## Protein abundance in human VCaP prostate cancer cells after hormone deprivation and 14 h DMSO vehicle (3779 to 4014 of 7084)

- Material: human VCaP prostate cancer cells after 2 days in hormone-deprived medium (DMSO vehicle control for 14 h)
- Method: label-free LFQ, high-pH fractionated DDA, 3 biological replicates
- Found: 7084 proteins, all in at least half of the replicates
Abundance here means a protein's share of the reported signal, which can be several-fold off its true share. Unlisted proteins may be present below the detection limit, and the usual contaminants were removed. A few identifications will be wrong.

| gene | protein id | description | amount (ppm) | detected in |
| --- | --- | --- | --- | --- |
| RPE | Q96AT9 | Ribulose-phosphate 3-epimerase | 16 | 3/3 |
| ITGA3 | P26006 | Integrin alpha-3 | 16 | 3/3 |
| CWC27 | Q6UX04 | Spliceosome-associated protein CWC27 homolog | 16 | 3/3 |
| CSTF2T | Q9H0L4 | Cleavage stimulation factor subunit 2 tau variant | 16 | 3/3 |
| CTSF | Q9UBX1 | Cathepsin F | 16 | 3/3 |
| ENSP00000380894.4 | ENSP00000380894.4 |  | 16 | 3/3 |
| RAB22A | Q9UL26 | Ras-related protein Rab-22A | 16 | 3/3 |
| BCL7A | Q4VC05 | B-cell CLL/lymphoma 7 protein family member A | 16 | 3/3 |
| ICA1 | Q05084 | Islet cell autoantigen 1 | 16 | 3/3 |
| DHPS | P49366 | Deoxyhypusine synthase | 16 | 3/3 |
| CHRAC1 | Q9NRG0 | Chromatin accessibility complex protein 1 | 16 | 3/3 |
| HDAC5 | Q9UQL6 | Histone deacetylase 5 | 16 | 3/3 |
| CEP131 | Q9UPN4 | Centrosomal protein of 131 kDa | 16 | 3/3 |
| STX18 | Q9P2W9 | Syntaxin-18 | 16 | 3/3 |
| IFIT5 | Q13325 | Interferon-induced protein with tetratricopeptide repeats 5 | 16 | 3/3 |
| HOMER2 | Q9NSB8 | Homer protein homolog 2 | 16 | 3/3 |
| SMARCAL1 | Q9NZC9 | SWI/SNF-related matrix-associated actin-dependent regulator of chromatin subfamily A-like protein 1 | 16 | 3/3 |
| KAT2A | Q92830 | Histone acetyltransferase KAT2A | 16 | 3/3 |
| IRAK4 | Q9NWZ3 | Interleukin-1 receptor-associated kinase 4 | 16 | 3/3 |
| URB2 | Q14146 | Unhealthy ribosome biogenesis protein 2 homolog | 16 | 3/3 |
| CARHSP1 | Q9Y2V2 | Calcium-regulated heat-stable protein 1 | 16 | 3/3 |
| KIF7 | Q2M1P5 | Kinesin-like protein KIF7 | 16 | 3/3 |
| ATP11B | Q9Y2G3 | Phospholipid-transporting ATPase IF | 16 | 3/3 |
| IBTK | Q9P2D0 | Inhibitor of Bruton tyrosine kinase | 16 | 3/3 |
| YEATS2 | Q9ULM3 | YEATS domain-containing protein 2 | 16 | 3/3 |
| SCRN1 | Q12765 | Secernin-1 | 16 | 3/3 |
| GYG1 | P46976 | Glycogenin-1 | 16 | 3/3 |
| FGD4 | Q96M96 | FYVE, RhoGEF and PH domain-containing protein 4 | 16 | 3/3 |
| RFX1 | P22670 | MHC class II regulatory factor RFX1 | 16 | 3/3 |
| HIGD1A | Q9Y241 | HIG1 domain family member 1A, mitochondrial | 16 | 3/3 |
| EPB41L2 | O43491 | Band 4.1-like protein 2 | 16 | 3/3 |
| TMEM97 | Q5BJF2 | Sigma intracellular receptor 2 | 16 | 3/3 |
| MED15 | Q96RN5 | Mediator of RNA polymerase II transcription subunit 15 | 15 | 3/3 |
| ENSP00000459975.1 | ENSP00000459975.1 |  | 15 | 2/3 |
| PIP4K2B | P78356 | Phosphatidylinositol 5-phosphate 4-kinase type-2 beta | 15 | 3/3 |
| PPIL2 | Q13356 | RING-type E3 ubiquitin-protein ligase PPIL2 | 15 | 3/3 |
| RAI1 | Q7Z5J4 | Retinoic acid-induced protein 1 | 15 | 3/3 |
| ST7 | Q9NRC1 | Suppressor of tumorigenicity 7 protein | 15 | 3/3 |
| PDCD2L | Q9BRP1 | Programmed cell death protein 2-like | 15 | 3/3 |
| MED8 | Q96G25 | Mediator of RNA polymerase II transcription subunit 8 | 15 | 3/3 |
| PARD3 | Q8TEW0 | Partitioning defective 3 homolog | 15 | 3/3 |
| LEO1 | Q8WVC0 | RNA polymerase-associated protein LEO1 | 15 | 3/3 |
| MPP7 | Q5T2T1 | MAGUK p55 subfamily member 7 | 15 | 3/3 |
| MTG1 | Q9BT17 | Mitochondrial ribosome-associated GTPase 1 | 15 | 3/3 |
| MAL2 | Q969L2 | Protein MAL2 | 15 | 3/3 |
| SDE2 | Q6IQ49 | Splicing regulator SDE2 | 15 | 3/3 |
| SPAG7 | O75391 | Sperm-associated antigen 7 | 15 | 3/3 |
| TMEM209 | Q96SK2 | Transmembrane protein 209 | 15 | 3/3 |
| NAGA | P17050 | Alpha-N-acetylgalactosaminidase | 15 | 3/3 |
| MYLK | Q15746 | Myosin light chain kinase, smooth muscle | 15 | 2/3 |
| TANC1 | Q9C0D5 | Protein TANC1 | 15 | 3/3 |
| SAAL1 | Q96ER3 | Protein SAAL1 | 15 | 3/3 |
| RBM19 | Q9Y4C8 | Probable RNA-binding protein 19 | 15 | 3/3 |
| CHMP5 | Q9NZZ3 | Charged multivesicular body protein 5 | 15 | 3/3 |
| PHF8 | Q9UPP1 | Histone lysine demethylase PHF8 | 15 | 3/3 |
| PHLDB2 | Q86SQ0 | Pleckstrin homology-like domain family B member 2 | 15 | 3/3 |
| MRPS11 | P82912 | Small ribosomal subunit protein uS11m | 15 | 3/3 |
| MTPAP | Q9NVV4 | Poly(A) RNA polymerase, mitochondrial | 15 | 3/3 |
| COG8 | Q96MW5 | Conserved oligomeric Golgi complex subunit 8 | 15 | 3/3 |
| STK4 | Q13043 | Serine/threonine-protein kinase 4 | 15 | 3/3 |
| MYO5B | Q9ULV0 | Unconventional myosin-Vb | 15 | 3/3 |
| UBL5 | Q9BZL1 | Ubiquitin-like protein 5 | 15 | 3/3 |
| NUP37 | Q8NFH4 | Nucleoporin Nup37 | 15 | 3/3 |
| MLF2 | Q15773 | Myeloid leukemia factor 2 | 15 | 3/3 |
| ADAM9 | Q13443 | Disintegrin and metalloproteinase domain-containing protein 9 | 15 | 3/3 |
| DCTPP1 | Q9H773 | dCTP pyrophosphatase 1 | 15 | 3/3 |
| RIPOR1 | Q6ZS17 | Rho family-interacting cell polarization regulator 1 | 15 | 3/3 |
| GARRE1 | O15063 | Granule associated Rac and RHOG effector protein 1 | 15 | 3/3 |
| SLC25A15 | Q9Y619 | Mitochondrial ornithine transporter 1 | 15 | 3/3 |
| RPP38 | P78345 | Ribonuclease P protein subunit p38 | 15 | 3/3 |
| HEATR3 | Q7Z4Q2 | HEAT repeat-containing protein 3 | 15 | 3/3 |
| AAMP | Q13685 | Angio-associated migratory cell protein | 15 | 3/3 |
| CCDC137 | Q6PK04 | Coiled-coil domain-containing protein 137 | 15 | 3/3 |
| MAU2 | Q9Y6X3 | MAU2 chromatid cohesion factor homolog | 15 | 3/3 |
| SEC24D | O94855 | Protein transport protein Sec24D | 15 | 3/3 |
| MAK16 | Q9BXY0 | Protein MAK16 homolog | 15 | 3/3 |
| EXOSC3 | Q9NQT5 | Exosome complex component RRP40 | 15 | 3/3 |
| VPS41 | P49754 | Vacuolar protein sorting-associated protein 41 homolog | 15 | 3/3 |
| PARG | Q86W56 | Poly(ADP-ribose) glycohydrolase | 15 | 3/3 |
| HCCS | P53701 | Holocytochrome c-type synthase | 15 | 3/3 |
| YIPF3 | Q9GZM5 | Protein YIPF3 | 15 | 3/3 |
| SYT7 | O43581 | Synaptotagmin-7 | 15 | 3/3 |
| RNASEH2C | Q8TDP1 | Ribonuclease H2 subunit C | 15 | 3/3 |
| DHRS11 | Q6UWP2 | Dehydrogenase/reductase SDR family member 11 | 15 | 3/3 |
| UBE2G1 | P62253 | Ubiquitin-conjugating enzyme E2 G1 | 15 | 3/3 |
| AKT3 | Q9Y243 | RAC-gamma serine/threonine-protein kinase | 15 | 3/3 |
| ENTR1 | Q96C92 | Endosome-associated-trafficking regulator 1 | 15 | 3/3 |
| CHMP6 | Q96FZ7 | Charged multivesicular body protein 6 | 15 | 3/3 |
| BASP1 | P80723 | Brain acid soluble protein 1 | 15 | 3/3 |
| SCYL3 | Q8IZE3 | Protein-associating with the carboxyl-terminal domain of ezrin | 15 | 3/3 |
| ACSF3 | Q4G176 | Malonate--CoA ligase ACSF3, mitochondrial | 15 | 3/3 |
| KNOP1 | Q1ED39 | Lysine-rich nucleolar protein 1 | 15 | 3/3 |
| ECHDC3 | Q96DC8 | Enoyl-CoA hydratase domain-containing protein 3, mitochondrial | 15 | 3/3 |
| CMTM4 | Q8IZR5 | CKLF-like MARVEL transmembrane domain-containing protein 4 | 15 | 3/3 |
| NFIC | P08651 | Nuclear factor 1 C-type | 15 | 3/3 |
| NUBP2 | Q9Y5Y2 | Cytosolic Fe-S cluster assembly factor NUBP2 | 15 | 3/3 |
| BLM | P54132 | RecQ-like DNA helicase BLM | 15 | 3/3 |
| GNAI2 | P04899 | Guanine nucleotide-binding protein G(i) subunit alpha-2 | 15 | 3/3 |
| INTS8 | Q75QN2 | Integrator complex subunit 8 | 15 | 3/3 |
| DNMT3A | Q9Y6K1 | DNA (cytosine-5)-methyltransferase 3A | 15 | 3/3 |
| KIAA0319L | Q8IZA0 | Dyslexia-associated protein KIAA0319-like protein | 15 | 3/3 |
| HDAC4 | P56524 | Histone deacetylase 4 | 15 | 3/3 |
| CCDC117 | Q8IWD4 | Coiled-coil domain-containing protein 117 | 15 | 3/3 |
| FDFT1 | P37268 | Squalene synthase | 15 | 3/3 |
| ENSP00000364639.5 | ENSP00000364639.5 |  | 15 | 3/3 |
| CLMN | Q96JQ2 | Calmin | 15 | 3/3 |
| FOXK2 | Q01167 | Forkhead box protein K2 | 15 | 3/3 |
| ISY1 | Q9ULR0 | Pre-mRNA-splicing factor ISY1 homolog | 15 | 3/3 |
| TBCEL | Q5QJ74 | Tubulin-specific chaperone cofactor E-like protein | 15 | 3/3 |
| H6PD | O95479 | GDH/6PGL endoplasmic bifunctional protein | 15 | 3/3 |
| HDAC3 | O15379 | Histone deacetylase 3 | 15 | 3/3 |
| FAM117B | Q6P1L5 | Protein FAM117B | 15 | 3/3 |
| PPP1R13L | Q8WUF5 | RelA-associated inhibitor | 15 | 3/3 |
| SELENOI | Q9C0D9 | Ethanolaminephosphotransferase 1 | 15 | 2/3 |
| P3H1 | Q32P28 | Prolyl 3-hydroxylase 1 | 15 | 3/3 |
| WBP4 | O75554 | WW domain-binding protein 4 | 15 | 3/3 |
| POLR1G | O15446 | DNA-directed RNA polymerase I subunit RPA34 | 15 | 3/3 |
| TBC1D30 | Q9Y2I9 | TBC1 domain family member 30 | 15 | 3/3 |
| MFN1 | Q8IWA4 | Mitofusin-1 | 15 | 3/3 |
| COX18 | Q8N8Q8 | Cytochrome c oxidase assembly protein COX18, mitochondrial | 15 | 3/3 |
| TAGLN2 | P37802 | Transgelin-2 | 15 | 3/3 |
| CDC27 | P30260 | Cell division cycle protein 27 homolog | 15 | 3/3 |
| MIPEP | Q99797 | Mitochondrial intermediate peptidase | 15 | 3/3 |
| USP22 | Q9UPT9 | Ubiquitin carboxyl-terminal hydrolase 22 | 15 | 3/3 |
| CUL7 | Q14999 | Cullin-7 | 15 | 3/3 |
| KCMF1 | Q9P0J7 | E3 ubiquitin-protein ligase KCMF1 | 15 | 3/3 |
| ATP11C | Q8NB49 | Phospholipid-transporting ATPase IG | 15 | 3/3 |
| HOOK2 | Q96ED9 | Protein Hook homolog 2 | 15 | 3/3 |
| RIPK1 | Q13546 | Receptor-interacting serine/threonine-protein kinase 1 | 15 | 3/3 |
| C8orf82 | Q6P1X6 | UPF0598 protein C8orf82 | 15 | 3/3 |
| RBCK1 | Q9BYM8 | RanBP-type and C3HC4-type zinc finger-containing protein 1 | 15 | 3/3 |
| PHLDB3 | Q6NSJ2 | Pleckstrin homology-like domain family B member 3 | 15 | 3/3 |
| UBR2 | Q8IWV8 | E3 ubiquitin-protein ligase UBR2 | 15 | 3/3 |
| C1D | Q13901 | Nuclear nucleic acid-binding protein C1D | 15 | 3/3 |
| TAF1 | P21675 | Transcription initiation factor TFIID subunit 1 | 15 | 3/3 |
| METTL13 | Q8N6R0 | eEF1A lysine and N-terminal methyltransferase | 15 | 3/3 |
| NFYC | Q13952 | Nuclear transcription factor Y subunit gamma | 15 | 3/3 |
| TRAPPC6B | Q86SZ2 | Trafficking protein particle complex subunit 6B | 15 | 3/3 |
| RFT1 | Q96AA3 | Man(5)GlcNAc(2)-PP-dolichol translocation protein RFT1 | 15 | 3/3 |
| SIM2 | Q14190 | Single-minded homolog 2 | 15 | 3/3 |
| RAB13 | P51153 | Ras-related protein Rab-13 | 15 | 3/3 |
| PTGR3 | Q8N4Q0 | Prostaglandin reductase 3 | 15 | 3/3 |
| ILK | Q13418 | Scaffold protein ILK | 15 | 3/3 |
| TMEM109 | Q9BVC6 | Voltage-gated monoatomic cation channel TMEM109 | 15 | 3/3 |
| TRUB1 | Q8WWH5 | Pseudouridylate synthase TRUB1 | 15 | 3/3 |
| MSI1 | O43347 | RNA-binding protein Musashi homolog 1 | 15 | 3/3 |
| STBD1 | O95210 | Starch-binding domain-containing protein 1 | 15 | 3/3 |
| AFF1 | P51825 | AF4/FMR2 family member 1 | 15 | 3/3 |
| ENSP00000446292.1 | ENSP00000446292.1 |  | 15 | 3/3 |
| OGFOD2 | Q6N063 | 2-oxoglutarate and iron-dependent oxygenase domain-containing protein 2 | 15 | 3/3 |
| TMEM214 | Q6NUQ4 | Transmembrane protein 214 | 15 | 3/3 |
| SRA1 | Q9HD15 | Steroid receptor RNA activator 1 | 14 | 3/3 |
| GPKOW | Q92917 | G-patch domain and KOW motifs-containing protein | 14 | 3/3 |
| FAM210B | Q96KR6 | Protein FAM210B, mitochondrial | 14 | 3/3 |
| PAXIP1 | Q6ZW49 | PAX-interacting protein 1 | 14 | 3/3 |
| EYA3 | Q99504 | Protein phosphatase EYA3 | 14 | 3/3 |
| ZNF217 | O75362 | Zinc finger protein 217 | 14 | 3/3 |
| SLC25A32 | Q9H2D1 | Solute carrier family 25 member 32 | 14 | 3/3 |
| SBF2 | Q86WG5 | Myotubularin-related protein 13 | 14 | 3/3 |
| RNASEH2A | O75792 | Ribonuclease H2 subunit A | 14 | 3/3 |
| SAP30BP | Q9UHR5 | SAP30-binding protein | 14 | 3/3 |
| ATP6AP2 | O75787 | Renin receptor | 14 | 3/3 |
| ABCA3 | Q99758 | Phospholipid-transporting ATPase ABCA3 | 14 | 3/3 |
| COG7 | P83436 | Conserved oligomeric Golgi complex subunit 7 | 14 | 3/3 |
| GID8 | Q9NWU2 | Glucose-induced degradation protein 8 homolog | 14 | 3/3 |
| NUDCD2 | Q8WVJ2 | NudC domain-containing protein 2 | 14 | 3/3 |
| UBN1 | Q9NPG3 | Ubinuclein-1 | 14 | 3/3 |
| TNFAIP2 | Q03169 | Tumor necrosis factor alpha-induced protein 2 | 14 | 3/3 |
| EXOSC6 | Q5RKV6 | Exosome complex component MTR3 | 14 | 3/3 |
| SQSTM1 | Q13501 | Sequestosome-1 | 14 | 3/3 |
| FBLN1 | P23142 | Fibulin-1 | 14 | 3/3 |
| MYO5A | Q9Y4I1 | Unconventional myosin-Va | 14 | 3/3 |
| TMEM201 | Q5SNT2 | Transmembrane protein 201 | 14 | 3/3 |
| PRDM10 | Q9NQV6 | PR domain zinc finger protein 10 | 14 | 3/3 |
| KHDC4 | Q7Z7F0 | KH homology domain-containing protein 4 | 14 | 3/3 |
| ENPP4 | Q9Y6X5 | Bis(5'-adenosyl)-triphosphatase ENPP4 | 14 | 3/3 |
| CLCC1 | Q96S66 | Chloride channel CLIC-like protein 1 | 14 | 3/3 |
| CYP20A1 | Q6UW02 | Cytochrome P450 20A1 | 14 | 3/3 |
| COMTD1 | Q86VU5 | Catechol O-methyltransferase domain-containing protein 1 | 14 | 3/3 |
| EMC2 | Q15006 | ER membrane protein complex subunit 2 | 14 | 3/3 |
| TBC1D13 | Q9NVG8 | TBC1 domain family member 13 | 14 | 3/3 |
| RERE | Q9P2R6 | Arginine-glutamic acid dipeptide repeats protein | 14 | 3/3 |
| ZNF346 | Q9UL40 | Zinc finger protein 346 | 14 | 3/3 |
| POLR3B | Q9NW08 | DNA-directed RNA polymerase III subunit RPC2 | 14 | 3/3 |
| CMSS1 | Q9BQ75 | Protein CMSS1 | 14 | 3/3 |
| MRPS14 | O60783 | Small ribosomal subunit protein uS14m | 14 | 3/3 |
| WDR55 | Q9H6Y2 | WD repeat-containing protein 55 | 14 | 3/3 |
| INPP5K | Q9BT40 | Inositol polyphosphate 5-phosphatase K | 14 | 3/3 |
| MADD | Q8WXG6 | MAP kinase-activating death domain protein | 14 | 3/3 |
| USP30 | Q70CQ3 | Ubiquitin carboxyl-terminal hydrolase 30 | 14 | 3/3 |
| ERMP1 | Q7Z2K6 | Endoplasmic reticulum metallopeptidase 1 | 14 | 3/3 |
| BRD7 | Q9NPI1 | Bromodomain-containing protein 7 | 14 | 3/3 |
| RNASEH2B | Q5TBB1 | Ribonuclease H2 subunit B | 14 | 3/3 |
| FHIP2A | Q5W0V3 | FHF complex subunit HOOK interacting protein 2A | 14 | 3/3 |
| CDK7 | P50613 | Cyclin-dependent kinase 7 | 14 | 3/3 |
| UGCG | Q16739 | Ceramide glucosyltransferase | 14 | 3/3 |
| BORCS5 | Q969J3 | BLOC-1-related complex subunit 5 | 14 | 3/3 |
| VIPAS39 | Q9H9C1 | Spermatogenesis-defective protein 39 homolog | 14 | 3/3 |
| UBE2R2 | Q712K3 | Ubiquitin-conjugating enzyme E2 R2 | 14 | 3/3 |
| KAT7 | O95251 | Histone acetyltransferase KAT7 | 14 | 3/3 |
| FBXO7 | Q9Y3I1 | F-box only protein 7 | 14 | 3/3 |
| COBL | O75128 | Protein cordon-bleu | 14 | 3/3 |
| SPINT1 | O43278 | Kunitz-type protease inhibitor 1 | 14 | 3/3 |
| KIDINS220 | Q9ULH0 | Kinase D-interacting substrate of 220 kDa | 14 | 3/3 |
| OTULINL | Q9NUU6 | Inactive ubiquitin thioesterase OTULINL | 14 | 3/3 |
| TIGAR | Q9NQ88 | Fructose-2,6-bisphosphatase TIGAR | 14 | 3/3 |
| MRPS15 | P82914 | Small ribosomal subunit protein uS15m | 14 | 3/3 |
| ARHGEF26 | Q96DR7 | Rho guanine nucleotide exchange factor 26 | 14 | 3/3 |
| UNC93B1 | Q9H1C4 | Protein unc-93 homolog B1 | 14 | 3/3 |
| PLOD1 | Q02809 | Procollagen-lysine,2-oxoglutarate 5-dioxygenase 1 | 14 | 3/3 |
| MORF4L2 | Q15014 | Mortality factor 4-like protein 2 | 14 | 3/3 |
| PDP1 | Q9P0J1 | [Pyruvate dehydrogenase [acetyl-transferring]]-phosphatase 1, mitochondrial | 14 | 3/3 |
| RAD18 | Q9NS91 | E3 ubiquitin-protein ligase RAD18 | 14 | 3/3 |
| TWNK | Q96RR1 | Twinkle mtDNA helicase | 14 | 3/3 |
| FOXRED2 | Q8IWF2 | FAD-dependent oxidoreductase domain-containing protein 2 | 14 | 3/3 |
| TRIOBP | Q9H2D6 | TRIO and F-actin-binding protein | 14 | 3/3 |
| CWF19L1 | Q69YN2 | CWF19-like protein 1 | 14 | 3/3 |
| GCHFR | P30047 | GTP cyclohydrolase 1 feedback regulatory protein | 14 | 3/3 |
| CBFB | Q13951 | Core-binding factor subunit beta | 14 | 3/3 |
| VPS37B | Q9H9H4 | Vacuolar protein sorting-associated protein 37B | 14 | 3/3 |
| GLE1 | Q53GS7 | mRNA export factor GLE1 | 14 | 3/3 |
| NUBPL | Q8TB37 | Iron-sulfur cluster transfer protein NUBPL | 14 | 3/3 |
| GIT2 | Q14161 | ARF GTPase-activating protein GIT2 | 14 | 3/3 |
| MNAT1 | P51948 | CDK-activating kinase assembly factor MAT1 | 14 | 3/3 |
| TOM1 | O60784 | Target of Myb1 membrane trafficking protein | 14 | 3/3 |
| MPZL1 | O95297 | Myelin protein zero-like protein 1 | 14 | 3/3 |
| EXOSC4 | Q9NPD3 | Exosome complex component RRP41 | 14 | 3/3 |
| RNF123 | Q5XPI4 | E3 ubiquitin-protein ligase RNF123 | 14 | 3/3 |
| LIMD1 | Q9UGP4 | LIM domain-containing protein 1 | 14 | 3/3 |
| LRATD2 | Q96KN1 | Protein LRATD2 | 14 | 3/3 |
| SRFBP1 | Q8NEF9 | Serum response factor-binding protein 1 | 14 | 3/3 |
| GCDH | Q92947 | Glutaryl-CoA dehydrogenase, mitochondrial | 14 | 3/3 |
| STAM2 | O75886 | Signal transducing adapter molecule 2 | 14 | 3/3 |
| TRIM14 | Q14142 | Tripartite motif-containing protein 14 | 14 | 3/3 |
| INTS2 | Q9H0H0 | Integrator complex subunit 2 | 14 | 3/3 |
| GUK1 | Q16774 | Guanylate kinase | 14 | 3/3 |